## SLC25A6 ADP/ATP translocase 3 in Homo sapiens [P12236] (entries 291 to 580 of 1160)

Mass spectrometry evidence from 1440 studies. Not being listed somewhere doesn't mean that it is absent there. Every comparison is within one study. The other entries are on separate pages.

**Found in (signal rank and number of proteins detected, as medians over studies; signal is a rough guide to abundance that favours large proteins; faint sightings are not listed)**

- NCI-H1568 cells | #410 of 7200 (1 study)
- Hs 766T cells | #240 of 2400 (2 studies, 77 to 400)
- monocyte-derived macrophages | #320 of 4300 (7 studies, 34 to 1100)
- H460 cells | #260 of 3000 (1 study)
- endometrium | #300 of 4000 (1 study)
- NUGC cells | #230 of 2200 (1 study)
- SU-DIPGXIII cells | #250 of 2600 (1 study)
- adrenal gland | #390 of 6300 (3 studies, 270 to 900)
- low-grade serous ovarian cancer cells | #290 of 3400 (1 study)
- DU145 cells | #390 of 6200 (2 studies, 320 to 470)
- NBL-S cells | #310 of 3900 (1 study)
- N/TERT-1 keratinocytes | #420 of 6900 (1 study)
- cultured cancer cells | #460 of 8300 (1 study)
- glioblastoma tumor | #280 of 3100 (1 study)
- prefrontal cortex | #360 of 5000 (2 studies, 340 to 380)
- HEK293 cells | #390 of 5700 (50 studies, middle half 140 to 620)
- myoblasts | #270 of 2700 (2 studies, 230 to 300)
- craniopharyngioma | #310 of 3600 (1 study)
- HAP1 cells | #430 of 7000 (10 studies, middle half 93 to 1300)
- 786-O cells | #210 of 1600 (3 studies, 100 to 670)
- iPSC-derived retinal pigment epithelium | #450 of 7600 (1 study)
- LNCaP cells | #370 of 5000 (8 studies, middle half 260 to 520)
- skin tumor | #310 of 3500 (2 studies, 180 to 440)
- MCF10A cells | #350 of 4500 (10 studies, middle half 170 to 790)
- T-REx-293 cells | #440 of 7100 (2 studies, 100 to 780)
- MDA-MB-231 cells | #360 of 4600 (34 studies, middle half 100 to 1100)
- cardiac fibroblasts | #300 of 3200 (2 studies, 150 to 460)
- CD8+ T cell clones | #290 of 2800 (1 study)
- MDA-MB-436 cells | #220 of 1600 (1 study)
- endothelial colony forming cells | #490 of 8300 (1 study)
- HGEK-16 gingival keratinocytes (Homo sapiens with Aggregatibacter actinomycetemcomitans) | #310 of 3300 (1 study)
- AGS cells | #390 of 5300 (3 studies, 390 to 490)
- Huh7 cells | #450 of 6800 (12 studies, middle half 160 to 2000)
- bone marrow stromal cells | #290 of 2800 (2 studies, 100 to 480)
- NLF cells | #330 of 3600 (1 study)
- SW1463 cells | #520 of 8600 (1 study)
- mesenchymal stem cells | #390 of 4800 (4 studies, 46 to 3300)
- iPSC-derived astrocytes | #470 of 6800 (4 studies, 44 to 600)
- Flp-In T-REx 293 cells | #520 of 8300 (1 study)
- A431 cells | #500 of 7900 (3 studies, 16 to 720)
- CD34+ hematopoietic stem/progenitor cells | #470 of 7000 (1 study)
- HT-29 cells | #480 of 7100 (6 studies, 75 to 780)
- intestinal organoid monolayers (Homo sapiens with microbial community) | #450 of 6300 (1 study)
- skin organoid epidermis | #480 of 7100 (1 study)
- bile duct | #310 of 2800 (2 studies, 12 to 600)
- LX-2 cells | #500 of 7300 (2 studies, 500 to 510)
- umbilical vein endothelial cells | #430 of 5400 (5 studies, 93 to 880)
- A375 cells | #440 of 5600 (16 studies, middle half 200 to 960)
- retina | #380 of 4100 (2 studies, 60 to 700)
- MUTZ-3 cells | #380 of 4200 (1 study)
- AML blasts | #450 of 5800 (2 studies, 95 to 810)
- NCI-H660 cells | #580 of 9500 (1 study)
- HEK293T cells | #450 of 5500 (41 studies, middle half 280 to 800)
- appendix | #270 of 2000 (1 study)
- subcutaneous adipose tissue | #340 of 3100 (4 studies, 150 to 350)
- intervertebral disc | #230 of 1400 (1 study)
- HMEC-1 cells | #350 of 3300 (1 study)
- brainstem | #390 of 4000 (1 study)
- DKFZ-BT66 cells | #460 of 5700 (1 study)
- differentiated neurons | #350 of 3200 (1 study)
- lymphoblastoid cells | #370 of 3600 (2 studies, 360 to 370)
- MEL202 R625G-DEG cells | #550 of 7900 (1 study)
- limbal epithelial stem cells | #400 of 4100 (1 study)
- H1299 cells | #530 of 7300 (3 studies, 110 to 1300)
- aortic smooth muscle cells | #450 of 5300 (1 study)
- MEG-01 cells | #530 of 7300 (2 studies, 260 to 800)
- DKFZ-BT40 cells | #470 of 5600 (1 study)
- HUVEC | #500 of 6300 (6 studies, 55 to 1200)
- SK-N-SH cells (Homo sapiens with Severe acute respiratory syndrome coronavirus 2) | #430 of 4600 (1 study)
- amygdala | #260 of 1700 (1 study)
- AML cells | #480 of 5800 (4 studies, 58 to 1100)
- tonsil | #380 of 3600 (2 studies, 280 to 480)
- B-ALL cells | #270 of 1800 (1 study)
- mature monocyte-derived dendritic cells | #390 of 3800 (1 study)
- PC-3 and PC-3M cells | #330 of 2600 (1 study)
- KM12 cells | #480 of 5500 (2 studies, 83 to 880)
- UPMM3 cells | #370 of 3200 (1 study)
- HGEK-16 gingival keratinocytes (Homo sapiens with Aggregatibacter aphrophilus) | #380 of 3300 (1 study)
- colon goblet cells | #540 of 6800 (1 study)
- Panc-1 cells | #490 of 5600 (8 studies, middle half 100 to 1400)
- OE33 cells | #440 of 4600 (2 studies, 83 to 810)
- MRC-5 cells | #450 of 4700 (2 studies, 290 to 620)
- visceral adipose tissue | #320 of 2300 (3 studies, 160 to 780)
- heart left ventricle | #370 of 3100 (5 studies, 250 to 3700)
- H4 neuroglioma cells | #390 of 3500 (1 study)
- RC-K8 cells | #590 of 7800 (1 study)
- meningioma | #240 of 1300 (2 studies, 170 to 310)
- T47D cells | #460 of 4800 (7 studies, 42 to 2400)
- HGEK-16 gingival keratinocytes (Homo sapiens with Aggregatibacter aphrophilus with Aggregatibacter actinomycetemcomitans) | #390 of 3300 (1 study)
- pancreatic duct-like organoids | #490 of 5200 (2 studies, 200 to 780)
- U2OS cells | #480 of 5000 (19 studies, middle half 340 to 1200)
- circulating osteoprogenitor cells | #370 of 2900 (1 study)
- SK-MEL-147 cells | #620 of 8000 (1 study)
- Hs 578T cells | #520 of 5800 (1 study)
- U1 cells (Homo sapiens with Human immunodeficiency virus 1) | #560 of 6400 (1 study)
- SK-N-BE(2) cells | #570 of 6600 (2 studies, 78 to 1100)
- THP-1 cells | #500 of 5100 (15 studies, middle half 300 to 810)
- epidermal keratinocytes | #380 of 2900 (3 studies, 380 to 1900)
- iPSC-derived midbrain dopaminergic neurons | #580 of 6800 (2 studies, 370 to 790)
- HGEK-16 gingival keratinocytes | #390 of 3100 (1 study)
- macrophages | #430 of 3600 (2 studies, 67 to 800)
- WM239A cells | #610 of 7200 (1 study)
- monocyte-derived mature dendritic cells (Homo sapiens with Human alphaherpesvirus 1) | #450 of 3900 (1 study)
- pancreatic tumor epithelium | #410 of 3200 (1 study)
- JHOC-5 cells | #610 of 6900 (2 studies, 340 to 880)
- brain parenchyma | #180 of 570 (1 study)
- monocyte-derived mature dendritic cells | #470 of 3900 (1 study)
- CaOV3 cells | #540 of 5000 (1 study)
- monocyte-derived mature dendritic cells (Homo sapiens with Human alphaherpesvirus 2) | #470 of 3900 (1 study)
- kidney cortex | #520 of 4600 (2 studies, 220 to 820)
- A549 cells | #600 of 6200 (30 studies, middle half 300 to 1100)
- brain organoids (Homo sapiens with Oropouche virus) | #560 of 5200 (1 study)
- anus | #390 of 2600 (1 study)
- SK-MEL-28 cells | #640 of 7000 (2 studies, 390 to 900)
- T-ALL cells | #540 of 4800 (2 studies, 500 to 570)
- SW620 cells | #550 of 5000 (6 studies, 43 to 4000)
- LS174T cells | #540 of 4700 (2 studies, 150 to 930)
- lung adenocarcinoma cells | #660 of 7100 (2 studies, 350 to 980)
- K562 cells | #620 of 6100 (21 studies, middle half 230 to 1400)
- mature monocyte-derived dendritic cells (Homo sapiens with human herpesvirus 2) | #490 of 3800 (1 study)
- T24 cells | #600 of 5700 (3 studies, 500 to 2800)
- Huh-7 Lunet cells | #420 of 2700 (1 study)
- mature monocyte-derived dendritic cells (Homo sapiens with human herpesvirus 1) | #490 of 3800 (1 study)
- left atrium | #590 of 5300 (1 study)
- AMO-1 cells | #420 of 2600 (1 study)
- ChiPS4 cells | #510 of 3900 (1 study)
- D283 Med cells | #810 of 9600 (1 study)
- U251 cells | #610 of 5400 (3 studies, 350 to 4900)
- anterior lens capsule | #620 of 5500 (1 study)
- MOLT-4 cells | #620 of 5600 (2 studies, 350 to 900)
- embryoid bodies | #710 of 7200 (1 study)
- Merkel cell carcinoma xenograft tumor (Homo sapiens with Mus musculus) | #870 of 11000 (1 study)
- intermediate monocytes | #540 of 4100 (1 study)
- cerebellar cortex | #330 of 1500 (1 study)
- H1975 cells | #470 of 3000 (1 study)
- UPMD2 cells | #480 of 3200 (1 study)
- lung tumor | #580 of 4700 (5 studies, 68 to 3900)
- medulloblastoma tumor | #770 of 8300 (1 study)
- HepG2 cells | #650 of 5700 (22 studies, middle half 290 to 940)
- MNT-1 cells | #650 of 5800 (2 studies, 210 to 1100)
- OMM2.3 cells | #490 of 3300 (1 study)
- neural stem cells | #790 of 8400 (2 studies, 620 to 970)
- A549-ACE2 cells | #650 of 5700 (3 studies, 66 to 4200)
- WM-266-4 cells | #430 of 2500 (1 study)
- ES-2 cells | #610 of 4800 (1 study)
- bladder cancer cell lines | #610 of 4900 (1 study)
- MCF7 cells | #600 of 4600 (30 studies, middle half 180 to 910)
- prostate cancer organoids | #740 of 7100 (1 study)
- heart | #530 of 3500 (4 studies, 21 to 940)
- cultured breast cell line | #740 of 6900 (1 study)
- gingival crevicular fluid (Homo sapiens with microbial community) | #450 of 2500 (1 study)
- teratoma | #530 of 3400 (1 study)
- epidermis | #320 of 1200 (2 studies, 87 to 540)
- brain microvascular endothelial cells | #630 of 4900 (5 studies, 540 to 1500)
- intrahepatic cholangiocarcinoma cell lines | #470 of 2700 (1 study)
- breast tumor | #600 of 4400 (6 studies, 190 to 1500)
- iPSC-derived macrophages | #610 of 4500 (4 studies, 55 to 3200)
- PC-3 cells | #700 of 5800 (10 studies, middle half 280 to 1500)
- synovial fibroblasts | #580 of 4100 (2 studies, 190 to 970)
- SW480 cells | #740 of 6500 (9 studies, middle half 480 to 1200)
- Huh1 cells | #700 of 5900 (2 studies, 240 to 1200)
- oral squamous cell carcinoma | #630 of 4600 (1 study)
- dental pulp stem cells | #620 of 4400 (1 study)
- kidney organoids | #590 of 3800 (2 studies, 520 to 660)
- muscle-tendon tissue | #520 of 3000 (1 study)
- thyroid gland | #600 of 4000 (3 studies, 510 to 610)
- A549-ACE2 cells (Homo sapiens with Severe acute respiratory syndrome coronavirus 2) | #720 of 5700 (3 studies, 71 to 4000)
- kidney tubules | #670 of 5000 (1 study)
- left ventricle myocardium | #500 of 2700 (2 studies, 47 to 960)
- transplanted colon organoids | #660 of 4700 (1 study)
- naive B cells | #550 of 3300 (2 studies, 180 to 920)
- embryonic stem cells | #810 of 7100 (6 studies, 160 to 3100)
- HCT116 cells | #690 of 5100 (34 studies, middle half 170 to 1200)
- iPSC-derived cardioids | #660 of 4600 (1 study)
- prostate | #490 of 2500 (3 studies, 380 to 800)
- NT2 cells | #760 of 6100 (2 studies, 330 to 1200)
- OCI-AML2 cells | #710 of 5200 (2 studies, 100 to 1300)
- placenta | #440 of 2000 (2 studies, 220 to 650)
- BEAS-2B cells | #700 of 5100 (2 studies, 550 to 860)
- JeKo-1 cells | #730 of 5500 (1 study)
- HEK293A cells | #650 of 4400 (1 study)
- glioblastoma | #580 of 3400 (8 studies, middle half 470 to 860)
- kidney | #540 of 3000 (5 studies, 42 to 1100)
- 293T cells | #720 of 5400 (2 studies, 45 to 1400)
- amniotic fluid cells | #520 of 2700 (1 study)
- KARPAS-45 cells | #580 of 3400 (1 study)
- substantia nigra | #560 of 3200 (4 studies, 220 to 850)
- pancreatic cancer cells | #790 of 6300 (3 studies, 190 to 1900)
- peritoneum | #180 of 320 (1 study)
- MOLT-16 cells | #580 of 3400 (1 study)
- BT-20 cells | #780 of 6000 (2 studies, 51 to 1500)
- ABC-1 cells | #580 of 3300 (1 study)
- HL-60 cells | #680 of 4600 (6 studies, 60 to 1400)
- Jurkat cells | #810 of 6300 (16 studies, middle half 440 to 1700)
- HPAF-II cells | #630 of 3800 (2 studies, 45 to 1200)
- seminal vesicle | #430 of 1800 (1 study)
- SK-OV-3 cells | #680 of 4400 (4 studies, 410 to 1300)
- olfactory bulb | #560 of 3000 (2 studies, 140 to 980)
- blood platelets | #530 of 2600 (4 studies, 250 to 830)
- dermal microvascular endothelial cells | #850 of 6700 (2 studies, 620 to 1100)
- EBC-1 cells | #740 of 5000 (2 studies, 320 to 1200)
- LPS141 cells | #860 of 6600 (1 study)
- OCI-AML3 cells | #760 of 5200 (2 studies, 130 to 1400)
- iPSC-derived neural stem cells | #410 of 1500 (1 study)
- HPB-ALL cells | #610 of 3200 (1 study)
- pancreatic stellate cells | #700 of 4200 (1 study)
- A2780 cells | #840 of 6100 (4 studies, 500 to 1400)
- IGROV1 cells | #780 of 5200 (1 study)
- DAOY cells | #840 of 5900 (2 studies, 710 to 960)
- OVSAHO cells | #770 of 5000 (1 study)
- CHME3 cells | #670 of 3800 (1 study)
- A549 cells (Homo sapiens with Severe acute respiratory syndrome coronavirus 2) | #700 of 4100 (4 studies, 110 to 3500)
- ovarian carcinoma | #730 of 4400 (1 study)
- kidney tubulointerstitium | #900 of 6800 (1 study)
- UPMM2 cells | #600 of 3000 (1 study)
- hair shaft | #230 of 440 (1 study)
- CD4+ CAR-T cells | #790 of 5100 (1 study)
- Calu-3 cells | #950 of 7400 (2 studies, 700 to 1200)
- A549 cells (Homo sapiens with Influenza A virus) | #940 of 7100 (4 studies, 490 to 1900)
- astrocytes | #770 of 4800 (2 studies, 260 to 1300)
- gingiva | #420 of 1400 (1 study)
- SUIT-2 cells | #540 of 2300 (2 studies, 85 to 990)
- skeletal muscle organoids | #340 of 920 (1 study)
- PSN1 cells | #1100 of 8900 (1 study)
- carotid atherosclerotic plaque | #630 of 3000 (2 studies, 470 to 790)
- dental pulp | #340 of 870 (1 study)
- OCI cells | #620 of 2900 (1 study)
- SiHa cells | #440 of 1400 (1 study)
- fibroblasts | #880 of 5700 (6 studies, 110 to 3800)
- HSB-2 cells | #670 of 3300 (1 study)
- left ventricle | #830 of 5000 (5 studies, 360 to 880)
- iPSC-derived neural stem cells (Homo sapiens with Zika virus) | #460 of 1500 (1 study)
- U937 cells | #870 of 5400 (6 studies, 58 to 3800)
- low-grade serous ovarian carcinoma cell lines | #880 of 5500 (1 study)
- iPSC-derived neural stem cells (Homo sapiens with Dengue virus) | #460 of 1500 (1 study)
- MCF7-TR cells | #430 of 1300 (1 study)
- epidermis of skin equivalent | #730 of 3700 (1 study)
- OVCAR-8 cells | #940 of 6000 (3 studies, 850 to 1100)
- sputum | #570 of 2200 (2 studies, 260 to 880)
- type 1 skeletal muscle fibers | #530 of 1900 (1 study)
- medulloblastoma | #1100 of 7700 (2 studies, 750 to 1400)
- rectal cancer | #780 of 4000 (1 study)
- SGBS preadipocytes | #630 of 2600 (1 study)
- neural progenitor cells | #1000 of 6500 (4 studies, 170 to 2400)
- type 2 skeletal muscle fibers | #550 of 1900 (1 study)
- iPSC-derived astrocytes (Homo sapiens with JC polyomavirus) | #1100 of 7600 (1 study)
- pancreatic tumor stroma | #560 of 1900 (1 study)
- SNU-387 cells | #1000 of 6300 (2 studies, 820 to 1200)
- HEK293 Flp-In cells | #1200 of 8400 (1 study)
- CFPAC-1 cells | #590 of 2200 (2 studies, 120 to 1100)
- exocrine pancreas | #970 of 5800 (2 studies, 900 to 1000)
- SUM159PT cells | #960 of 5600 (5 studies, 37 to 2000)
- melanoma | #1000 of 6100 (2 studies, 760 to 1200)
- B cells | #690 of 2900 (3 studies, 540 to 1800)
- glomeruli | #800 of 3800 (2 studies, 340 to 1300)
- placenta barrier model | #1100 of 7000 (1 study)
- myospheres | #650 of 2500 (1 study)
- HEK293T cells (Homo sapiens with Human immunodeficiency virus 2) | #370 of 810 (1 study)
- monocytes | #700 of 2800 (3 studies, 690 to 1400)
- CCRF-CEM cells | #800 of 3600 (1 study)
- pancreatic tumor | #940 of 5100 (4 studies, 160 to 1900)
- HCC1937 cells | #840 of 4100 (1 study)
- bronchial epithelial cells | #900 of 4600 (2 studies, 510 to 1300)
- lens | #420 of 980 (1 study)
- JJN-3 cells | #1200 of 8400 (1 study)
- breast | #640 of 2300 (6 studies, 200 to 2200)
- cancer-associated fibroblasts | #1100 of 6700 (2 studies, 40 to 2100)
- HUVEC-CS cells | #1000 of 5900 (1 study)
- coronary artery endothelial cells | #840 of 3900 (4 studies, 190 to 2800)
- blastocyst | #1000 of 5800 (1 study)
- A-498 cells | #990 of 5300 (2 studies, 890 to 1100)
- SUP-T1 cells | #710 of 2700 (2 studies, 660 to 750)
- LN-229 cells | #730 of 2900 (1 study)
- HBEC3-KT cells | #920 of 4600 (1 study)
- HEL cells | #1000 of 5500 (1 study)
- BT-474 cells | #1100 of 5800 (4 studies, 210 to 2000)
- pancreas | #910 of 4400 (4 studies, 810 to 3600)
- monocytes (Homo sapiens with Zika virus) | #740 of 2800 (1 study)
- MDA-MB-415 cells | #890 of 4000 (1 study)
- SK-BR-3 cells | #1000 of 5600 (3 studies, 44 to 1300)
- Caki-2 cells | #800 of 3300 (1 study)
- PEER cells | #820 of 3400 (1 study)
- skin mast cells | #760 of 2900 (1 study)
- NIH:OVCAR-3 cells | #1000 of 4900 (1 study)
- colorectal cancer organoids | #1100 of 6200 (3 studies, 550 to 1600)
- colorectal adenoma | #1000 of 5200 (2 studies, 960 to 1100)
- aortic valve | #880 of 3800 (1 study)
- gastric tumor tissue | #550 of 1500 (1 study)
- adipose tissue mast cells | #780 of 3000 (1 study)
- HepAD38 cells | #950 of 4400 (1 study)